## SXP/RAL-2 family protein Ani s 5-like cation-binding domain-containing protein (C06A8.3), Caenorhabditis elegans

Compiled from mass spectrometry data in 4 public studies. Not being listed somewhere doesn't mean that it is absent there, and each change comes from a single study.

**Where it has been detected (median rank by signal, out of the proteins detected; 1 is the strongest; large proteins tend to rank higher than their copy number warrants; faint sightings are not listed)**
larva	no. 380 of 3300 (1 study)
young adult	no. 820 of 5400 (1 study)
dauer larva	no. 700 of 3100 (1 study)
germline	no. 420 of 720 (1 study)

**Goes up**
whole daf-2(e1370) mutant Caenorhabditis elegans larvae | L3 larvae (exiting dauer) vs dauer larvae | 2.3-fold (n=3)
whole adult C. elegans worms | day 5 vs day 1 of adulthood, wild type | 1.6-fold (n=4)
whole adult C. elegans worms | daf-2(e1370) vs wild type, both at day 15 of adulthood | 3.1-fold (n=4)

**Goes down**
whole adult C. elegans worms | day 15 vs day 1 of adulthood, wild type | 1.7-fold (n=4)